## Mpv17 – Mitochondrial inner membrane protein Mpv17, Rattus norvegicus [Q5BK62]

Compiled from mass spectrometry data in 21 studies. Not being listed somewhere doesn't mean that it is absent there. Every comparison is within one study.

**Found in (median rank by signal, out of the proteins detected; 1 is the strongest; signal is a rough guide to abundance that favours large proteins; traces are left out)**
primary hepatocytes — #1200 of 2200 (1 study)
heart ventricle — #1200 of 2100 (1 study)
right ventricle — #2000 of 5300 (1 study)
left ventricle — #2000 of 5400 (1 study)
heart left ventricle — #1800 of 3000 (2 studies)
liver — #2200 of 4100 (5 studies, 1400 to 2600)
right atrium — #2800 of 5700 (1 study)
atrial cardiomyocytes — #2600 of 4400 (1 study)
left atrium — #3200 of 5600 (1 study)
hippocampus — #4000 of 8000 (3 studies, 3700 to 6500)
heart — #3100 of 4600 (5 studies, 1400 to 3900)
neurointermediate lobe of pituitary — #4200 of 7000 (1 study)
INS-1E cells — #6600 of 10000 (1 study)

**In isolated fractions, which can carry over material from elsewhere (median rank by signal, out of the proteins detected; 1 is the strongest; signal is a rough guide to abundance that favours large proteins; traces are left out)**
liver, microsomes — #1600 of 5400 (1 study)

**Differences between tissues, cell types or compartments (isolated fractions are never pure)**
left atrium vs left ventricle, in heart tissue of rats: 2.9-fold lower (n=3)